KCTD11 (BTB/POZ domain-containing protein KCTD11) in Homo sapiens [Q693B1]

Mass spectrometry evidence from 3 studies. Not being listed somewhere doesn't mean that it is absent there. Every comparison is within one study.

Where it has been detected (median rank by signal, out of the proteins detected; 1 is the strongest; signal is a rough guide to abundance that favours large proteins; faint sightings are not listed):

stratum corneum; rank 2000 of 3500 (1 study)

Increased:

8 uM Bortezomib (4 h) vs untreated, proliferative cells [human IMR90 lung fibroblasts]: quantified only in Prolif. + Bortezomib (n=4)
TGF-β for 48 h (samples labelled tgfb_1ug) vs untreated [primary human kidney proximal tubular epithelial cells (hTECs) expanded in culture]: 1.5-fold (n=3)